**Sus scrofa Formimidoyltransferase-cyclodeaminase (FTCD)**

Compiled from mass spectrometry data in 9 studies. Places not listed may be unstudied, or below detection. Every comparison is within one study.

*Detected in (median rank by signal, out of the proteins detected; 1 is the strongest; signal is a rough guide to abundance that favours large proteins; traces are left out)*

• liver [rank 120 of 1500 (1 study)]
• liver [rank 200 of 3700 (2 studies, 130 to 260)]
• kidney [rank 260 of 3300 (1 study)]
• glomerulus [rank 210 of 1400 (1 study)]
• pancreas [rank 4000 of 6900 (1 study)]

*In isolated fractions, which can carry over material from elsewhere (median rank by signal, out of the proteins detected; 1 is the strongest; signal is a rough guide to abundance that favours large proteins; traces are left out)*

• liver, microsomes [rank 26 of 1600 (1 study)]
• liver, cytosol [rank 120 of 1300 (1 study)]
• liver, microsomes [rank 260 of 1800 (1 study)]
• kidney, cytosol [rank 260 of 1600 (1 study)]

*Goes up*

• gestational day 108 vs adult, in liver microsomes of Göttingen minipigs: 1.7× (n=4)